**I79_021856 – RNA helicase in Cricetulus griseus [G3IDS3]**

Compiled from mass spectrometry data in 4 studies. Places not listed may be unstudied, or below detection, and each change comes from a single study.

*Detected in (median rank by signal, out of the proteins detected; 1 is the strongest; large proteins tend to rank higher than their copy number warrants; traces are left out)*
- CHO-K1 cells — no. 1000 of 4400 (3 studies, 940 to 1700)
- CHO-K1GS cells — no. 1200 of 4700 (1 study)

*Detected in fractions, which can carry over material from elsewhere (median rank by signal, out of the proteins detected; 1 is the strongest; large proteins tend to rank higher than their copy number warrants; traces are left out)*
- CHO cells, subcellular fractions pooled — no. 590 of 4600 (1 study)